**orf19.12715 – CoA_binding domain-containing protein, Candida albicans**

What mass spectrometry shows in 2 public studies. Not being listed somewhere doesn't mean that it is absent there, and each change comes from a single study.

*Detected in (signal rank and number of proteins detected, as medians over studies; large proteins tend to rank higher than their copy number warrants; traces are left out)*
cultured cells; rank 1400 of 3300 (1 study)
bone marrow-derived macrophages (Mus musculus with Candida albicans); rank 5300 of 9300 (1 study)

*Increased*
YNB-NAG vs YNB minimal medium — Candida albicans SC5314 cells — 2.3x (n=4)

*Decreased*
Spider medium vs YNB minimal medium — Candida albicans SC5314 cells — 1.8x (n=4)